GAMMACA1 Gamma carbonic anhydrase 1, mitochondrial, Arabidopsis thaliana

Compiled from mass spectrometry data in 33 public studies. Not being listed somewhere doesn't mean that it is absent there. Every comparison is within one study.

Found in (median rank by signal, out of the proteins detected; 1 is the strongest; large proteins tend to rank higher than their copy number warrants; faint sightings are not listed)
- mature pollen | rank 820 of 3700 (1 study)
- cultured cells | rank 1400 of 5100 (2 studies, 1100 to 1600)
- seed | rank 1800 of 7800 (1 study)
- root | rank 1700 of 5700 (6 studies, 1200 to 2800)
- dry seed | rank 1500 of 2800 (1 study)
- seedling | rank 1900 of 4700 (9 studies, middle half 1600 to 2200)
- shoot | rank 1900 of 4400 (5 studies, 1500 to 2800)
- leaf | rank 1600 of 3200 (6 studies, 890 to 2100)
- cell suspension culture | rank 2100 of 4800 (1 study)
- leaf epidermis (Arabidopsis thaliana with Fusarium graminearum) | rank 2100 of 3600 (1 study)
- whole plant | rank 3500 of 6500 (3 studies, 1300 to 4200)

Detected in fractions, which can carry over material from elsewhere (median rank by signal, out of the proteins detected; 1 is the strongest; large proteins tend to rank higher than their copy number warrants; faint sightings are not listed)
- root, plasma membrane | rank 270 of 4800 (1 study)
- seed, polysomes | rank 1800 of 6400 (1 study)

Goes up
- nitrogen starvation vs control with nitrogen, in atg7 knockout [Arabidopsis thaliana plants]: 1.6x (n=4)

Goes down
- YFP-AFP2 overexpression vs Col-0 wild type [dry seeds of Arabidopsis thaliana]: 3.9x (n=3)

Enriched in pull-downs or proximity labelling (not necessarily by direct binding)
- CASP1-TurboID vs plasma membrane TurboID (SYP122) [streptavidin pull-downs from roots of Arabidopsis thaliana seedlings fed biotin]: quantified only in CASP1-TurboID (n=3)